# Polar metabolites in conditioned medium of human BT-474 breast cancer cells

This is the culture medium of BT-474 human breast cancer cells, RPMI-1640 with 10% dialyzed fetal bovine serum. It was collected after 24 hours of exposure to DMSO vehicle only. Polar compounds were measured by targeted HILIC mass spectrometry in positive mode.

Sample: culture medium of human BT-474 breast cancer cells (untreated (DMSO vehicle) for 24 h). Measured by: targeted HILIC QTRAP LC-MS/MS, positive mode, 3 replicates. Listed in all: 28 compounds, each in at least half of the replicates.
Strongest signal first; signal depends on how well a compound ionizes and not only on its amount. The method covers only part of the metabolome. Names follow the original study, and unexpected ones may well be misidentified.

| Rank | Compound | Found in |
| --- | --- | --- |
| 1 | Histidine | 3/3 |
| 2 | Glutamine | 3/3 |
| 3 | Methionine | 3/3 |
| 4 | Isoleucine | 3/3 |
| 5 | Tyrosine | 3/3 |
| 6 | Leucine | 3/3 |
| 7 | Valine | 3/3 |
| 8 | Alanine | 3/3 |
| 9 | Lysine | 3/3 |
| 10 | Tryptophan | 3/3 |
| 11 | Pyridoxine | 3/3 |
| 12 | Ornithine | 3/3 |
| 13 | Threonine | 3/3 |
| 14 | Serine | 3/3 |
| 15 | Nicotinamide | 3/3 |
| 16 | Proline | 3/3 |
| 17 | Urea | 3/3 |
| 18 | Asparagine | 3/3 |
| 19 | Thiamine | 2/3 |
| 20 | CAR 2:0 | 3/3 |
| 21 | Biotin | 3/3 |
| 22 | Glycine | 3/3 |
| 23 | Pantothenic acid | 3/3 |
| 24 | Folic acid | 3/3 |
| 25 | Citrulline | 3/3 |
| 26 | Cysteine | 3/3 |
| 27 | Cyanocobalamin | 3/3 |
| 28 | NAD+ | 3/3 |

Most detected compounds are ingredients of RPMI-1640, namely amino acids and B vitamins such as pyridoxine, nicotinamide, thiamine, biotin and folic acid. Compounds ionize with very different efficiencies in a targeted assay, so their order across compounds is only a rough guide to concentration.